## Nucleoside-specific channel-forming protein Tsx (tsx), Escherichia coli

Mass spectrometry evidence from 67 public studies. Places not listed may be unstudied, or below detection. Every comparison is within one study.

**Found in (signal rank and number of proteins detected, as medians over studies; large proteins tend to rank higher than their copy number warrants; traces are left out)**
cultured cells (Escherichia coli with Escherichia virus T7); rank 240 of 2700 (1 study)
cultured cells (Escherichia coli with Eggerthella lenta); rank 310 of 1300 (1 study)
cultured cells; rank 380 of 1700 (53 studies, middle half 290 to 630)
adhered cells; rank 300 of 1000 (1 study)
cultured cells (Escherichia coli with Escherichia phage hildybeyeler); rank 500 of 2400 (1 study)
cultured cells (Escherichia coli with Piromyces finnis); rank 420 of 1600 (1 study)
biofilm; rank 960 of 2100 (2 studies, 450 to 1500)

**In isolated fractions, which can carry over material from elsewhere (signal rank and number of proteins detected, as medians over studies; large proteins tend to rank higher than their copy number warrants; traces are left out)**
cultured cells, outer membrane; rank 4 of 400 (1 study)
cultured cells, membrane vesicles; rank 26 of 1500 (1 study)
cultured cells, membrane vesicles, gradient fraction 8; rank 30 of 2000 (1 study)
cultured cells, membrane vesicles, gradient fraction 10; rank 25 of 1100 (1 study)
cultured cells, extracellular vesicles; rank 24 of 660 (2 studies, 18 to 29)
cultured cells, membrane vesicles, gradient fraction 7; rank 48 of 2000 (1 study)
cultured cells, membrane vesicles, gradient fraction 11; rank 49 of 1900 (1 study)
cultured cells, membrane vesicles, gradient fraction 6; rank 85 of 2000 (1 study)
cultured cells, membranes; rank 120 of 1600 (2 studies, 92 to 140)
cultured cells, membrane vesicles, gradient fraction 5; rank 180 of 2000 (1 study)
cultured cells, insoluble fraction; rank 240 of 2000 (2 studies, 47 to 420)
cultured cells, membrane vesicles, gradient fraction 4; rank 300 of 2000 (1 study)
cultured cells, inclusion bodies; rank 290 of 1100 (1 study)

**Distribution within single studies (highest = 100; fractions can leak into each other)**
fractions of cultured cells: membrane vesicles 100, membrane vesicles, gradient fraction 8 99, membrane vesicles, gradient fraction 10 94, membrane vesicles, gradient fraction 7 73, down to membrane vesicles, gradient fraction 2 11
fractions of cultured cells: Tris/SDS-soluble fraction 100, Tris/Triton X-100-soluble fraction 51

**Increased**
Escherichia coli W3110 Δrha cells carrying a rhamnose-inducible expression vector, grown in LB | periplasmic hGH production (DsbA signal peptide) vs empty vector | 2.1x (n=3)
Escherichia coli W3110 Δrha cells carrying a rhamnose-inducible expression vector, grown in LB | periplasmic hGH production (Hbp signal peptide) vs empty vector | 2.8x (n=3)
Escherichia coli W3110 Δrha cells carrying a rhamnose-inducible expression vector, grown in LB | periplasmic hGH production (OmpA signal peptide) vs empty vector | 2.2x (n=3)
Escherichia coli clinical strain MS14387 cells | human serum vs RPMI medium, 2 h | 1.6x (n=6)
Escherichia coli K-12 MG1655 cells grown in Gutnick minimal medium and nitrogen-starved for 24 h | hfq deletion vs wild type | 2.2x (n=3)
Escherichia coli ATCC 25922 cells grown in LB to early stationary phase | corramycin (0.125x MIC) vs DMSO | 1.6x (n=4)
engineered formatotrophic Escherichia coli K4 strains carrying the mevalonate pathway plasmid | evolved K4Me1 vs K4e parental strain, during mevalonate production | 1.8x (n=4)
engineered formatotrophic Escherichia coli K4 strains carrying the mevalonate pathway plasmid | evolved K4Me2 vs K4e parental strain, during mevalonate production | 1.7x (n=4)
engineered formatotrophic Escherichia coli K4 strains | evolved K4Me2 vs K4e parental strain | 2x (n=3)
Escherichia coli BW25113 cells grown in M9 minimal medium | glucose plus casamino acids vs glucose only, wild type | 1.7x (n=3)
Escherichia coli cells grown in M9 minimal medium | glucose plus casamino acids vs glucose only, strain LY177 | 1.5x (n=3)
human SNU-C5 colorectal cancer cells | EPEC-0 infection (2 h) vs uninfected | 3.9x (n=2)
human SNU-C5 colorectal cancer cells | EPEC-1 infection (2 h) vs uninfected | 20x (n=2)
human SNU-C5 colorectal cancer cells | EPEC-2 infection (2 h) vs uninfected | 15x (n=2)
human SNU-C5 colorectal cancer cells | EPEC-1 TirAA infection (2 h) vs uninfected | 22x (n=2)

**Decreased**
Escherichia coli BW25113 cultures carrying the pMW118 vector | ssrA deletion vs wild type, both with pMW118 vector | 1.5x (n=3)
uropathogenic Escherichia coli CFT073 cells grown in MOPS glucose minimal medium | fur deletion vs wild type, anaerobic growth | 1.8x (n=3)
Escherichia coli K-12 cells growing in LB | 90 min outgrowth vs stationary phase (0 min) | 7.2x (n=2)
Escherichia coli K-12 DH5α cells grown in M9LB medium | early stationary phase vs exponential phase | 1.5x (n=3)
OOPS interphase (protein-RNA adducts) from UV-cross-linked Escherichia coli K-12 DH5α cells grown in M9LB medium | exponential phase vs lag phase | 1.6x (n=3)
OOPS interphase (protein-RNA adducts) from UV-cross-linked Escherichia coli K-12 DH5α cells grown in M9LB medium | early stationary phase vs exponential phase | 1.8x (n=3)
Escherichia coli ATCC 25922 grown to early stationary phase in Mueller-Hinton broth | nitroxoline-resistant mutant M1 vs wild type | 2.1x (n=4)
soluble fraction of E. coli delta metC cells grown in minimal medium to stationary phase | Resc4 expression vs natural metC expression | 5x (n=3)

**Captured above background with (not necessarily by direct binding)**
anti-FLAG pull-downs from Escherichia coli K12 lysate with TEV elution | RpoB-SPA pull-down vs untagged K12 mock pull-down | 3x (n=3, technical repeats)

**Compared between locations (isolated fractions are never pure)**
Escherichia coli K-12 MG1655 cells grown in LB to early stationary phase | Tris/Triton X-100-soluble fraction vs Tris-soluble fraction | quantified only in Triton-soluble (n=3)
Escherichia coli K-12 MG1655 cells grown in LB to early stationary phase | Tris/SDS-soluble fraction vs Tris-soluble fraction | quantified only in SDS-soluble (n=3)
Escherichia coli cultured cells | outer membrane vesicles vs parent whole bacteria | 2600x higher (n=3)